# SPAC521.03 (NADP-dependent 3-hydroxy acid dehydrogenase), Schizosaccharomyces pombe

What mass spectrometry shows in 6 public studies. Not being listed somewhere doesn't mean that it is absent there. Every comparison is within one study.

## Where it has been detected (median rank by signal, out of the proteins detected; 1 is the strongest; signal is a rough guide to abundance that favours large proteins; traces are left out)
• cultured cells — #430 of 1800 (4 studies, 42 to 570)

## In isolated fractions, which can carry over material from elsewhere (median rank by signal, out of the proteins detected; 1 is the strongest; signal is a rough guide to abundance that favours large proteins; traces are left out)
• cultured cells, culture medium — #300 of 2800 (1 study)

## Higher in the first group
• Schizosaccharomyces pombe whole-cell lysates; phosphate-free medium for 4 h vs before starvation: 2.7x
• Schizosaccharomyces pombe whole-cell lysates; phosphate-free medium for 8 h vs before starvation: 3x
• Schizosaccharomyces pombe whole-cell lysates; phosphate-free medium for 12 h vs before starvation: 3.1x
• Schizosaccharomyces pombe whole-cell lysates; phosphate-free medium for 24 h vs before starvation: 2.9x
• culture medium of Schizosaccharomyces pombe cells grown in defined synthetic medium for 12 h; phosphate starvation for 12 h vs phosphate-replete medium: 2.4x (n=3)

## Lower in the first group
• fission yeast p41-nmt1:slp1 cells grown in EMM; thiamine (4 h, slp1 repression) vs 0 h: 1.7x (n=4)
• fission yeast p41-nmt1:slp1 cells grown in EMM; thiamine (5 h, slp1 repression) vs 0 h: 1.7x (n=4)
• fission yeast p41-nmt1:slp1 cells grown in EMM; thiamine (6 h, slp1 repression) vs 0 h: 2.1x (n=4)